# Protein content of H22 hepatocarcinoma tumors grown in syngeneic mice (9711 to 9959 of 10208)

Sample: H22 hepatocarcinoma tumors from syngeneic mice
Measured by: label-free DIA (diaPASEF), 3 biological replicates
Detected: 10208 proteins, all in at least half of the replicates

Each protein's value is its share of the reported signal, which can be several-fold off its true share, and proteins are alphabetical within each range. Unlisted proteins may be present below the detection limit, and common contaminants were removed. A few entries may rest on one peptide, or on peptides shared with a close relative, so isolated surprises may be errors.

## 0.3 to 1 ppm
gene	accession
Abca6	Q8K441
Acsm4	Q80W40
Adam2	Q60718
Adamts12	Q811B3
Adamtsl1	Q8BLI0
Adgrg1	Q8K209
Afmid	Q8K4H1
Afp	P02772
Alyref2	Q9JJW6
Anapc13	Q8R034
Areg	P31955
Arhgap22	Q8BL80
Arhgap32	Q811P8
Arhgef39	Q66JY6
Asb7	Q91ZU0
Ash1l	Q99MY8
Atat1	Q8K341
Atf3	Q60765
Atg10	Q8R1P4
Atxn7	Q8R4I1
Avil	O88398
Bbs1	Q3V3N7
Bbs4	Q8C1Z7
Bbs5	Q9CZQ9
Bnc2	Q8BMQ3
Bora	Q8BS90
Brsk2	Q69Z98
Btc	Q05928
Capn6	O35646
Card11	Q8CIS0
Casp8ap2	Q9WUF3
Cby1	Q9D1C2
Ccdc120	A2AEV7
Ccdc136	Q3TVA9
Cd164	Q9R0L9
Cd33	Q63994
Cdc14a	Q6GQT0
Cdh3	P10287
Ceacam2	Q925P2
Cep152	A2AUM9
Cep72	Q9D3R3
Cep83	Q9D5R3
Ces1f	Q91WU0
Chfr	Q810L3
Chrd	Q9Z0E2
Cldn3	Q9Z0G9
Clec2f	Q8VI21
Clmp	Q8R373
Cnksr3	Q8BMA3
Col26a1	Q91VF6
Col9a1	Q05722
Comp	Q9R0G6
Cplx2	P84086
Cracr2a	Q3UP38
Crebrf	Q8CDG5
Crym	O54983
Ctla2a	P12399
Cyp2d26	Q8CIM7
Cyp39a1	Q9JKJ9
Dchs1	E9PVD3
Dcp1b	Q3U564
Def8	Q99J78
Dgkd	E9PUQ8
Dkk3	Q9QUN9
Dtna	Q9D2N4
Dtx3	Q80V91
Dusp23	Q6NT99
Efna5	O08543
Eif4ebp2	P70445
Elfn2	Q68FM6
Emcn	Q9R0H2
Emp2	O88662
Esrrb	Q61539
Exoc3l4	Q6DIA2
Faap24	Q8BHL6
Fam89a	Q14BJ1
Fbxw5	Q9QXW2
Fgfr4	Q03142
Flrt3	Q8BGT1
Fmo2	Q8K2I3
Gbgt1	Q8VI38
Gem	P55041
Gimap8	Q75N62
Glt1d1	A4FUP9
Glyctk	Q8QZY2
Gnai1	B2RSH2
Gnb5	P62881
Gngt2	Q61017
Gpr35	Q9ES90
Gstcd	Q5RL51
Gtf3c6	Q9D8P7
Gypc	Q78HU7
Hamp2	Q80T19
Hbp1	Q8R316
Hebp2	Q9WU63
Higd2a	Q9CQJ1
Hipk1	O88904
Hmga2	P52927
Igsf10	Q3V1M1
Ikzf3	O08900
Il23a	Q9EQ14
Insyn2a	Q3USH1
Ipmk	Q7TT16
Irf7	P70434
Kank4	Q6P9J5
Katnbl1	Q9CWJ3
Katnip	Q8C753
Kcnu1	O54982
Klhl24	Q8BRG6
Klhl36	Q8R124
Klhl6	Q6V595
Kmt2c	Q8BRH4
Limch1	Q3UH68
Lipg	Q9WVG5
Lynx1	P0DP60
Lysmd1	Q9D0E3
Map3k15	A2AQW0
Marchf7	Q9WV66
Mark4	Q8CIP4
Megf8	P60882
Mettl15	Q9DCL4
Mex3c	Q05A36
Mgat4c	Q9D306
Mid1	O70583
Mid1ip1	Q9CQ20
Mid2	Q9QUS6
Mknk2	Q8CDB0
Mmp10	O55123
Mob3c	Q8BJG4
Mutyh	Q99P21
N4bp2l2	Q8JZS6
Naif1	Q6PFD7
Neu2	Q9JMH3
Nfkbid	Q2TB02
Ngfr	Q9Z0W1
Nhsl2	B1AXH1
Nlrp1b	A1Z198
Notch1	Q01705
Npr2	Q6VVW5
Nr1h2	Q60644
Nr2f1	Q60632
Nucks1	Q80XU3
Oip5	A2AQ14
P0C913	P0C913
P2ry12	Q9CPV9
Papln	Q9EPX2
Pbx1	P41778
Pced1b	Q8BGX1
Pdcd1	Q02242
Pi16	Q9ET66
Pigr	O70570
Pim1	P06803
Pitpnm2	Q6ZPQ6
Plb1	Q3TTY0
Plekha7	Q3UIL6
Plscr2	Q9DCW2
Plxnc1	Q9QZC2
Ppp1r15b	Q8BFW3
Ppp3cc	P48455
Prdm15	E9Q8T2
Prg3	Q9JL95
Prnd	Q9QUG3
Pwwp2a	Q69Z61
Pxmp2	P42925
Q8K207	Q8K207
Q8K2W9	Q8K2W9
Rab11fip2	G3XA57
Rab38	Q8QZZ8
Raet1b	O08603
Ralgps2	Q9ERD6
Rbm4b	Q8VE92
Rilp	Q5ND29
Rilpl2	Q99LE1
Rmnd5b	Q91YQ7
Rnf10	Q3UIW5
Rnf169	E9Q7F2
Rnf19a	P50636
Ror1	Q9Z139
Ror2	Q9Z138
Rpgr	Q9R0X5
Rps6ka6	Q7TPS0
Rtn1	Q8K0T0
Rtn4rl2	Q7M6Z0
Rxrg	P28705
Sanbr	Q68FF0
Sesn1	P58006
Shroom2	A2ALU4
Siah2	Q06986
Slamf6	Q9ET39
Slc1a3	P56564
Slc39a8	Q91W10
Slc41a2	Q8BYR8
Slc9b2	Q5BKR2
Slc9c1	Q6UJY2
Slco2b1	Q8BXB6
Smim11	Q99J19
Snrnp35	Q9D384
Spire2	Q8K1S6
Spring1	Q8BTG6
Stk35	Q80ZW0
Stoml1	Q8CI66
Sync	Q9EPM5
Taf1c	Q6PDZ2
Tatdn3	Q3U1C6
Tbx15	O70306
Tek	Q02858
Tfr2	Q9JKX3
Tgfb2	P27090
Tlnrd1	Q9ERE8
Tmem35a	Q9D328
Traf3ip3	Q8C0G2
Trem2	Q99NH8
Trim54	Q9ERP3
Trim66	Q924W6
Ttbk2	Q3UVR3
Ttc3	O88196
Ttc9	Q3V038
Tube1	Q9D6T1
Ube2e2	Q91W82
Ubox5	Q925F4
Ubtd1	Q91WB7
Unc45b	Q8CGY6
Usp11	Q99K46
Usp26	Q99MX1
Vash1	Q8C1W1
Vnn3	Q9QZ25
Wasf1	Q8R5H6
Wdr53	Q9DB94
Wsb2	O54929
Xirp1	O70373
Xirp2	Q4U4S6
Xylt1	Q811B1
Yju2b	Q9D516
Zap70	P43404
Zfp3	Q8BLB0
Znf112	Q0VAW7
Znf146	Q8BQN6
Znf182	Q6P560
Znf316	Q6PGE4
Znf32	Q80V23
Znf394	Q9Z1D9
Znf526	Q8BI66
Znf568	E9PYI1
Znf664	Q4VA44
Znf703	P0CL69
Znf710	Q3U288
Zswim1	Q9CWV7
Zup1	Q3T9Z9
Zzz3	Q6KAQ7